Sus scrofa SNUPN Snurportin 1

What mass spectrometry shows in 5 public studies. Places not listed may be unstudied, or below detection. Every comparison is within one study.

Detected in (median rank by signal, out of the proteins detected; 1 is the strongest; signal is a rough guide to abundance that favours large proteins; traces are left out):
* pituitary gland; no. 1500 of 6400 (1 study)
* granulosa cells; no. 2900 of 4300 (1 study)
* pancreas; no. 4600 of 6900 (1 study)
* pancreatic ductal organoids; no. 5000 of 8300 (1 study)

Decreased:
* backfat of Ningxiang barrow pigs | 360 days vs 60 days of age | 1.3x (n=3)